== RH5 (Reticulocyte-binding protein homolog 5) in Plasmodium falciparum [Q8IFM5] ==

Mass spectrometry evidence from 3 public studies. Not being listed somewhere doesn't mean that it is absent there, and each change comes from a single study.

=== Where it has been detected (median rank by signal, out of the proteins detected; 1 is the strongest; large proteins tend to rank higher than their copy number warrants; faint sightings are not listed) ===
• gametocytes [#2900 of 4300 (1 study)]
• cultured cells [#2900 of 4100 (1 study)]

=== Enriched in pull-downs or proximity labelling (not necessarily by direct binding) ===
• anti-HA immunoprecipitates from saponin-lysed Plasmodium falciparum 3D7 schizonts grown in human erythrocytes; HA-tagged CyRPA pull-down vs untagged control, both DSP crosslinked: 2200× (n=3)
• anti-HA immunoprecipitates from saponin-lysed Plasmodium falciparum 3D7 schizonts grown in human erythrocytes; HA-tagged PfRh5 pull-down vs untagged control, both DSP crosslinked: 3100× (n=3)
• anti-HA pull-downs from WM382-arrested Plasmodium falciparum schizonts; Rh5 prodomain-HA pull-down vs untagged 3D7 control, no crosslinker: 440× (n=3)